== nuoH (NADH-quinone oxidoreductase subunit H) in Pseudomonas aeruginosa ==

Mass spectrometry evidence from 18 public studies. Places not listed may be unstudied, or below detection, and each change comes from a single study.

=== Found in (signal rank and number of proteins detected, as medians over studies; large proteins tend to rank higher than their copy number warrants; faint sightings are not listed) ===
cultured cells (Pseudomonas aeruginosa with Pseudomonas phage WCHPA-P1) [rank 390 of 3400 (1 study)]
cultured cells [rank 1200 of 2800 (15 studies, middle half 980 to 1500)]
cultured cells (Pseudomonas aeruginosa with Pseudomonas phage phiKZ) [rank 1400 of 3000 (2 studies, 1200 to 1600)]
intracellular in epithelial cells (Pseudomonas aeruginosa with Homo sapiens) [rank 1900 of 4200 (1 study)]

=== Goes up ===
carbenicillin (4 h) vs untreated 4 h control, in Pseudomonas aeruginosa clinical isolate LESB58 grown in cation-adjusted Mueller-Hinton broth: 2.4-fold (n=4)
3 h vs 1 h of growth, in Pseudomonas aeruginosa PA14 liquid cultures: 1.7-fold (n=4)